# Impa2 – Inositol monophosphatase 2, Mus musculus

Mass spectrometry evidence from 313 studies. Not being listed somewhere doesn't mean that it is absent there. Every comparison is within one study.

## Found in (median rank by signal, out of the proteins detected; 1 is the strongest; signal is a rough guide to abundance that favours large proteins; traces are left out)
* blood myeloid cells  rank 560 of 6000 (1 study)
* activated splenocytes  rank 720 of 5000 (1 study)
* N9 microglia  rank 950 of 6300 (1 study)
* neuroblastoma tumor  rank 1200 of 8200 (2 studies, 780 to 1600)
* cytotoxic T cells  rank 1100 of 6600 (5 studies, 720 to 1500)
* blood progenitor cells  rank 1400 of 8300 (1 study)
* cardiac outflow tract  rank 1200 of 6200 (1 study)
* pluripotent stem cells  rank 1300 of 7000 (1 study)
* spinal cord stem cell cultures  rank 1400 of 7700 (1 study)
* NSC-34 cells  rank 1300 of 6300 (1 study)
* hematopoietic progenitor cells  rank 1400 of 6600 (1 study)
* adipose tissue  rank 1400 of 6500 (1 study)
* IMG microglial cells  rank 1500 of 7700 (2 studies)
* bone marrow  rank 1400 of 6200 (3 studies, 1100 to 2200)
* brown adipose tissue  rank 1200 of 4700 (8 studies, middle half 1100 to 1600)
* spinal cord macrophages  rank 1600 of 8400 (1 study)
* bone marrow neutrophils  rank 1100 of 4000 (3 studies, 970 to 1300)
* Ba/F3 cells  rank 1300 of 4900 (3 studies, 1300 to 1800)
* thymus  rank 1700 of 7800 (3 studies, 1700 to 1900)
* activated T cells  rank 920 of 2300 (1 study)
* Hoxb8 progenitor cells  rank 1300 of 4800 (1 study)
* γδT17 cells  rank 1500 of 6100 (1 study)
* T cells  rank 1600 of 6800 (2 studies, 620 to 2600)
* right ventricle  rank 1400 of 4900 (3 studies, 1200 to 1600)
* AML cells  rank 1500 of 5600 (1 study)
* CD8+ T cells  rank 1700 of 6600 (13 studies, middle half 1200 to 2900)
* CGR8 cells  rank 1600 of 6000 (1 study)
* hematopoietic stem cells  rank 1500 of 5100 (2 studies, 920 to 2000)
* embryonic stem cells  rank 1500 of 5000 (23 studies, middle half 1000 to 2000)
* soleus muscle  rank 1400 of 4500 (6 studies, 1300 to 1600)
* LSK hematopoietic stem and progenitor cells  rank 840 of 1500 (1 study)
* Th2 cells  rank 1900 of 7200 (2 studies)
* left ventricle  rank 1600 of 4800 (5 studies, 1200 to 1700)
* colon (Mus musculus with Citrobacter rodentium)  rank 1500 of 4700 (1 study)
* BV-2 cells  rank 1800 of 6100 (4 studies, 1300 to 3400)
* leukemia stem cells  rank 1800 of 6100 (2 studies, 1200 to 2300)
* BMA3.1A7 cells  rank 1700 of 5500 (1 study)
* synovial fluid cells  rank 1300 of 3100 (1 study)
* paw skin  rank 2000 of 6900 (2 studies, 1700 to 2300)
* lung neutrophils  rank 1600 of 4000 (2 studies, 1000 to 2100)
* Hoxb8-FL cells  rank 1300 of 2600 (1 study)
* stomach  rank 2200 of 7700 (3 studies, 2100 to 2700)
* calvaria  rank 1700 of 4600 (1 study)
* muscle-tendon junction  rank 1500 of 3400 (1 study)
* saliva  rank 1300 of 2700 (1 study)
* bone marrow monocytes  rank 1600 of 4100 (1 study)
* T-cell blasts  rank 1700 of 4100 (1 study)
* immortalized macrophages  rank 1800 of 4900 (1 study)
* mIMCD3 cells  rank 1900 of 5400 (1 study)
* gastruloids  rank 1900 of 5000 (1 study)
* monocytic MDSCs  rank 1100 of 1900 (1 study)
* heart left ventricle  rank 1800 of 4600 (4 studies, 1300 to 2200)
* nucleus pulposus  rank 1700 of 4300 (1 study)
* lung adenocarcinoma cells  rank 2000 of 5500 (1 study)
* RAW264.7 cells  rank 2000 of 5300 (3 studies, 1600 to 3400)
* forearm bone  rank 2200 of 6400 (1 study)
* jejunum  rank 2100 of 5400 (3 studies, 1300 to 2500)
* immortalized bone marrow-derived macrophages  rank 2000 of 5100 (3 studies, 1800 to 2900)
* blood plasma  rank 1400 of 2400 (1 study)
* natural killer cells  rank 1900 of 4600 (2 studies, 850 to 3000)
* Hepa 1-6 cells  rank 2200 of 6100 (2 studies, 1200 to 3300)
* heart  rank 2000 of 4600 (19 studies, middle half 1500 to 2300)
* B16-F10 cells  rank 2500 of 7400 (1 study)
* colon  rank 2600 of 8200 (4 studies, 1300 to 4000)
* Hoxb8-derived neutrophils  rank 1800 of 3900 (1 study)
* pelvis  rank 2300 of 6100 (1 study)
* right atrium  rank 2200 of 5500 (2 studies, 1500 to 2900)
* CD4+ T cells  rank 2500 of 7100 (7 studies, 840 to 3600)
* microglia  rank 2300 of 6000 (5 studies, 1200 to 5900)
* left atrium  rank 2200 of 5300 (2 studies, 1700 to 2700)
* osteoclasts  rank 1800 of 3400 (1 study)
* MEF cells  rank 2200 of 5100 (1 study)
* bone marrow pro/pre-B cells  rank 2000 of 4200 (1 study)
* blastocyst  rank 2300 of 5200 (2 studies, 1800 to 2700)
* pancreatic epithelial cells  rank 2300 of 5400 (1 study)
* kidney  rank 2400 of 5900 (16 studies, middle half 2100 to 2900)
* pre-B cells  rank 1800 of 3100 (1 study)
* bone marrow-derived macrophages  rank 2600 of 6200 (7 studies, 2100 to 3800)
* naive CD4+ T cells  rank 2200 of 4500 (1 study)
* spermatogonia  rank 2800 of 7300 (1 study)
* morula  rank 2200 of 4300 (2 studies, 2000 to 2400)
* pancreatic cancer organoids  rank 2400 of 5100 (1 study)
* MutuDC cells  rank 2700 of 6400 (1 study)
* J774A.1 cells  rank 2600 of 5900 (1 study)
* femur  rank 2600 of 6200 (1 study)
* blood basophils  rank 2000 of 3700 (1 study)
* cortical astrocytes  rank 2700 of 6500 (1 study)
* bone marrow-derived dendritic cells (Mus musculus with Murine coronavirus)  rank 1700 of 2600 (1 study)
* lineage-negative bone marrow cells  rank 2100 of 4000 (1 study)
* back skin  rank 2000 of 3600 (1 study)
* bone marrow-derived dendritic cells  rank 1800 of 2900 (2 studies)
* ML-1 cells  rank 2800 of 7000 (1 study)
* induced regulatory T cells  rank 2100 of 3800 (1 study)
* RAW264.7 cells (Mus musculus with Streptococcus suis)  rank 1800 of 2800 (1 study)
* fetal liver HSPCs  rank 2000 of 3300 (1 study)
* skeletal muscle  rank 2200 of 3800 (5 studies, 1800 to 2700)
* activated CD4+ T cells  rank 2400 of 4800 (1 study)
* bone marrow inflammatory monocytes  rank 2900 of 6700 (1 study)
* midbrain  rank 2500 of 5100 (1 study)
* tenocytes  rank 2800 of 6200 (1 study)
* preosteoclasts  rank 2700 of 5600 (1 study)
* preMegE bone marrow progenitors  rank 2400 of 4200 (1 study)
* alveolar macrophages  rank 2300 of 4000 (1 study)
* MII oocytes  rank 2600 of 5200 (2 studies, 2200 to 3100)
* Th17 cells  rank 2500 of 4600 (2 studies, 930 to 4000)
* C2C12 cells  rank 3100 of 7200 (1 study)
* intestine  rank 3200 of 7600 (3 studies, 3000 to 4700)
* Hoxb8-derived macrophages  rank 2700 of 5100 (2 studies, 2400 to 2900)
* hepatoma cells  rank 3500 of 8600 (1 study)
* oocytes  rank 2600 of 4800 (2 studies, 2100 to 3200)
* glomerulus  rank 2500 of 4200 (3 studies, 2200 to 2700)
* Neuro-2a cells  rank 3200 of 7200 (2 studies, 2800 to 3700)
* kidney tubules  rank 3000 of 6100 (2 studies, 2700 to 3200)
* neural stem cells  rank 3100 of 6500 (2 studies, 2700 to 3500)
* forepaw  rank 2200 of 3500 (1 study)
* embryonic fibroblasts  rank 3100 of 6400 (14 studies, middle half 2600 to 3600)
* late 1-cell embryo  rank 2800 of 5200 (2 studies, 2600 to 3000)
* large intestine  rank 3400 of 7300 (1 study)
* diaphragm  rank 3100 of 6100 (1 study)
* embryo  rank 2900 of 5400 (2 studies, 2500 to 3300)
* submandibular gland  rank 2500 of 3900 (1 study)
* striatum  rank 2900 of 5100 (1 study)
* hepatocytes  rank 2900 of 5400 (2 studies, 1900 to 4000)
* cardiomyocytes  rank 3000 of 5800 (2 studies, 2200 to 3800)
* late 2-cell embryo  rank 2900 of 5200 (2 studies, 2600 to 3100)
* small intestine  rank 3300 of 6900 (1 study)
* LM3 cells  rank 3100 of 5800 (1 study)
* calvarial osteoblasts  rank 2800 of 4800 (1 study)
* cortex  rank 3400 of 6700 (1 study)
* gastrocnemius muscle  rank 2900 of 4700 (2 studies, 2600 to 3200)
* MH22a cells  rank 3400 of 6300 (1 study)
* ovary  rank 3800 of 7900 (1 study)
* lymph node T cells  rank 3600 of 7000 (1 study)
* NIH-3T3 cells  rank 3600 of 6800 (3 studies, 2600 to 4800)
* LLC cells  rank 3300 of 5500 (1 study)
* subcutaneous adipose tissue  rank 4100 of 8700 (1 study)
* spleen  rank 4000 of 8200 (6 studies, 2700 to 4500)
* embryo head  rank 3800 of 7400 (1 study)
* splenic red pulp macrophages  rank 3600 of 6400 (1 study)
* astrocytes  rank 3500 of 6200 (1 study)
* small intestine epithelium  rank 3200 of 4900 (1 study)
* iKras PDAC cells  rank 3300 of 5100 (1 study)
* visceral adipose tissue  rank 4300 of 8700 (1 study)
* peritoneal mast cells  rank 3200 of 4700 (1 study)
* colon epithelial cells  rank 4000 of 7300 (2 studies, 3200 to 4800)
* spinal cord neural stem cells  rank 3500 of 5400 (1 study)
* epididymal white adipose tissue  rank 3700 of 5900 (2 studies, 3000 to 4500)
* podocytes  rank 4200 of 7400 (1 study)
* lung tumor  rank 3700 of 5500 (1 study)
* spermatocytes  rank 4100 of 7000 (1 study)
* gonadal adipose tissue  rank 4000 of 6400 (1 study)
* pancreatic cancer cells  rank 4300 of 7100 (1 study)
* lung  rank 4700 of 8400 (3 studies, 4300 to 6700)
* head  rank 3900 of 5800 (1 study)
* kidney glomerulus  rank 5000 of 8800 (1 study)
* testis  rank 5200 of 9600 (2 studies, 4400 to 6000)
* lung fibroblasts  rank 4500 of 7100 (1 study)
* thoracic aorta  rank 4800 of 7900 (1 study)
* mast cells  rank 4400 of 6600 (1 study)
* glomeruli  rank 5300 of 9700 (1 study)
* intestinal epithelial cells  rank 4600 of 7300 (1 study)
* peritoneal macrophages  rank 4500 of 6800 (1 study)
* brain endothelial cells  rank 4700 of 7200 (1 study)
* liver  rank 4600 of 6700 (10 studies, middle half 4100 to 5400)
* fibroblasts  rank 5000 of 7900 (1 study)
* brain  rank 5100 of 8100 (6 studies, 3800 to 6000)
* gonadal white adipocytes  rank 5000 of 7600 (1 study)
* anterior presomitic mesoderm  rank 5000 of 7500 (1 study)
* posterior presomitic mesoderm  rank 5000 of 7400 (1 study)
* somites  rank 5400 of 7800 (1 study)

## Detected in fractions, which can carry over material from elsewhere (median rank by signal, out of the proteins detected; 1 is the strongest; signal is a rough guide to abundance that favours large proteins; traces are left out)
* bone marrow, cytoplasm  rank 630 of 7300 (1 study)
* bone marrow neutrophils, neutrophil extracellular traps  rank 650 of 4600 (1 study)
* stem cells, chromatin  rank 750 of 4300 (1 study)
* heart left ventricle, soluble fraction  rank 810 of 3800 (1 study)
* bone marrow neutrophils, neutrophil extracellular traps (Mus musculus with SFTS virus)  rank 900 of 4200 (1 study)
* bone marrow, membranes  rank 2200 of 8500 (1 study)
* embryonic stem cells, chromatin  rank 2300 of 7900 (1 study)

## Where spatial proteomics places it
* cytosol  kidney, E14TG2a cells
* cytoplasm  liver

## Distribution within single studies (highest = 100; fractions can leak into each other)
* left ventricle 100, right ventricle 90, left atrium 28, right atrium 28
* blastocyst 100, 4-cell embryo 69, 8-cell embryo 65, morula 53, down to MII oocytes 34
* BV-2 cells 100, cultured microglia 5, microglia 4
* kidney 100, brain 36, liver 29
* bone marrow 100, stomach 48, spleen 35, large intestine 27, down to kidney 11
* paw skin 100, dorsal spinal cord 25, sciatic nerve 21, dorsal root ganglion 15
* fractions of neural stem cells: cytosol 100, whole 52, nucleus 16
* fractions of 4T1 cells: large extracellular vesicles 100, 2800 g pellet 72, blebbisomes 32, small extracellular vesicles 29, down to motile vesicles 24

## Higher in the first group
* TLR9 ligand added vs none, in wild-type B cells stimulated with anti-IgM and anti-CD40 — splenic CD23+ B cells from mice, purified and stimulated in vitro — 1.3-fold (n=4)
* anti-CD40 (40 h) vs naive — B cells purified from lymph nodes of adult C57BL/6 mice — 1.5-fold (n=3)
* anti-CD40 + IL-4 (40 h) vs naive — B cells purified from lymph nodes of adult C57BL/6 mice — 2.9-fold (n=3)
* anti-IgM (40 h) vs naive — B cells purified from lymph nodes of adult C57BL/6 mice — 1.9-fold (n=3)
* anti-IgM + anti-CD40 (40 h) vs naive — B cells purified from lymph nodes of adult C57BL/6 mice — 2.6-fold (n=3); this study has 2 more such comparisons
* FOXO inhibitor vs none, both under mTOR inhibitor for 5 days — single pre-implantation mouse embryos — 1.8-fold (n=4)
* 12 weeks high-fat diet vs chow diet, in wild type — brown adipose tissue of mice — 1.3-fold (n=4)
* high-fat diet and L-NAME vs standard chow diet — left ventricle of adult mice — 1.9-fold (n=5)
* high-fat diet, L-NAME and chronic hypoxia vs standard chow diet — left ventricle of adult mice — 1.7-fold (n=5)
* CCl4 vs olive oil control — liver of male C57BL/6 mice — 1.8-fold (n=3)
* advanced NASH (fibrotic) vs normal — liver of mice — 1.8-fold (n=8)
* high-fat diet vs normal chow diet — liver of mice — 2.7-fold (n=8)
* monocytic MDSC vs TAM — purified monocytic myeloid-derived suppressor cells differentiated ex vivo from bone marrow of C57BL/6 mice vs ex vivo differentiated bone marrow-derived myeloid cells of C57BL/6 mice cultured in B16F0-MCSF conditioned medium — 4.1-fold (n=3)
* Mettl9 knockout vs wild type — neural stem cells differentiated in culture from mouse E14 embryonic stem cells — 1.6-fold (n=3)
* postnatal day 5 vs day 2 — oocytes isolated from mouse ovaries — 1.8-fold (n=6)
* voluntary wheel running vs sedentary, female mice at ZT16 — quadriceps muscle of young mice — 1.5-fold (n=3)
* high-fat diet and L-NAME vs standard chow diet — right ventricle of adult mice — 1.9-fold (n=4)
* CAG-TFAM overexpression vs control — skeletal muscle of C57BL/6N mice — 2.6-fold (n=4)
* early diplotene vs late pachytene spermatocytes — sorted male germ cells from mouse testis — 2.3-fold (n=3)
* cold (5 °C) vs thermoneutral (30 °C), 3 weeks — subcutaneous white adipose tissue of male C57BL/6J mice — 5.7-fold (n=5)
* 5% protein vs 20% protein diet, both high-carbohydrate, wild type — white adipose tissue of mice — 3.8-fold (n=4)

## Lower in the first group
* Compound 27 Elovl1 inhibitor (5 days) vs vehicle — cytoplasmic fraction of bone marrow cells from INR leukemic mice co-cultured with bone marrow endothelial cells — 1.5-fold (n=3)
* CD3/CD28 activation for 24 h vs non-stimulated, empty vector — primary CD4+ T cells from mice transduced with an empty vector — 2.4-fold (n=4)
* CD3/CD28 activation for 48 h vs non-stimulated, empty vector — primary CD4+ T cells from mice transduced with an empty vector — 3.5-fold (n=4)
* wild-type C. rodentium-attached cells (6 dpi) vs uninfected — EpCAM+ colonic epithelial cells sorted from distal colon of C57BL/6 mice — 2-fold (n=3)
* CRM12 C. rodentium-attached cells (6 dpi) vs uninfected — EpCAM+ colonic epithelial cells sorted from distal colon of C57BL/6 mice — 2-fold (n=3)
* Clpp knockout vs control, both with non-targeting siRNA — immortalized mouse embryonic fibroblasts — 1.5-fold (n=3)
* 72 h of epiblast-like cell induction vs untreated — mouse embryonic stem cells (E14TG2a) differentiated towards epiblast-like cells — 1.5-fold (n=4)
* serum/LIF steady state vs 2iL ground state — mouse E14Tg2a embryonic stem cells — 1.8-fold (n=3)
* epiblast-like cells (48 h differentiation) vs naive embryonic stem cells, both wild type — epiblast-like cells differentiated for 48 h from mouse J1 embryonic stem cells vs naive mouse J1 embryonic stem cells cultured in 2i/LIF — 1.6-fold (n=3)
* 72 h vs 0 h — mouse embryonic stem cell-derived gastruloids — 1.9-fold (n=3)
* 96 h vs 0 h — mouse embryonic stem cell-derived gastruloids — 2.2-fold (n=3)
* 120 h vs 0 h — mouse embryonic stem cell-derived gastruloids — 3-fold (n=3)
* heterozygous Chchd10 mutant knock-in vs wild type — heart tissue of mice — 1.4-fold (n=4)
* desmin knock-out vs wild type — left ventricular cardiac tissue of six-month-old mice — 1.6-fold (n=5)
* wild-type Citrobacter rodentium infection vs uninfected — intestinal epithelial cells isolated from the colon of mice — 1.5-fold (n=2)
* AML1-ETO-driven vs MLL-AF9-driven leukemia — leukemia stem cell-enriched GFP+Kit+ bone marrow cells from mice transplanted with LSK cells transduced with an oncogene — 2-fold (n=4)
* NPLC0393 vs no NPLC0393, both with CCl4 — liver of male C57BL/6 mice — 1.4-fold (n=3)
* 4 weeks vs 1 week of age — liver of C57BL/6J mice — 1.8-fold (n=10)
* hepatocyte Tsc1 knockout vs wild type — livers of adult female mice after 24 h fasting — 1.4-fold (n=4)
* hepatocyte Tsc1 knockout with RagA GTP vs wild type — livers of adult female mice after 24 h fasting — 1.7-fold (n=4)
* liver-specific Lonp1 knockout vs wild type — liver of mice — 1.6-fold (n=3)
* treadmill exercise training vs sedentary, both on a high-fat diet — liver of mice — 1.6-fold (n=8)
* IL-4 vs untreated — cultured primary mouse mast cells — 1.6-fold (n=4)
* IgE and IL-4 vs untreated — cultured primary mouse mast cells — 2.5-fold (n=4)
* IL-4 and IL-33 vs untreated — cultured primary mouse mast cells — 1.7-fold (n=4)
* IgE, IL-4 and IL-33 vs untreated — cultured primary mouse mast cells — 2.1-fold (n=4)
* osmotic stress (sucrose 450 mosm/L, 24 h) vs control medium, both mock transfected — mouse embryonic fibroblast (MEF) cells — 2.3-fold (n=5)
* APP NL-G-F knock-in vs wild type, 12 months old — CD11b-positive microglia isolated from cerebrum of mice — 1.5-fold (n=3)
* CpG vs mock — MutuDC dendritic cell line from mouse — 1.5-fold (n=3)
* postnatal day 15 vs day 10 — oocytes isolated from mouse ovaries — 2.4-fold (n=6)
* LPS vs untreated, in ROSA control knockout cells — RAW264.7-Dox-Cas9 mouse macrophage cells with Cas9 induced by doxycycline — 2.1-fold (n=3)
* Pkp2 conditional knockout vs control — right ventricle of mice — 1.4-fold (n=5)
* chronic hypoxia vs standard chow diet (normoxia) — right ventricle of adult mice — 1.5-fold (n=4)
* early pachytene vs zygotene spermatocytes — sorted male germ cells from mouse testis — 1.6-fold (n=3)
* Stat3 S727 mutant vs wild type — in vitro differentiated Th17 T cells from mouse — 2.3-fold (n=4)
* old (20 months) vs young (3 months) — ventricular septum of male C57BL/6J mice — 1.5-fold (n=5)

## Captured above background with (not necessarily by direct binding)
* hydroxylamine-treated vs no-hydroxylamine control, LPS-stimulated cells — acyl-biotin exchange pull-downs from immortalized mouse bone marrow-derived macrophages — 4.8-fold (n=3)

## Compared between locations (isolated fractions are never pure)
* MoVes vs large EVs — extracellular vesicles from mouse 4T1 breast cancer cells — 5-fold lower (n=3)
* dorsal spinal cord vs dorsal root ganglia — Mus musculus — 1.6-fold higher (n=6)
* BFP-positive vs reporter-negative cells — FACS-sorted cells from mouse embryonic stem cell-derived gastruloids — quantified only in BFP-positive (n=3)
* RFP-positive vs reporter-negative cells — FACS-sorted cells from mouse embryonic stem cell-derived gastruloids — quantified only in RFP-positive (n=3)
* kidney vs brain — Mus musculus — 2.7-fold higher (n=2)
* left atrium vs left ventricle — heart tissue of mice — 3-fold lower (n=3)
* nucleus vs whole cell input — mouse neural stem cells — 3.2-fold lower (n=4)
* nucleus vs cytosol — mouse neural stem cells — 6.3-fold lower (n=4)
* right atrium vs right ventricle — heart tissue of mice — 3.2-fold lower (n=3)
* tendon vs muscle-tendon junction — soleus muscle of mice, dissected into parts — 3.1-fold lower (n=4)
* thymus vs spleen — Mus musculus — quantified only in thymus (n=3)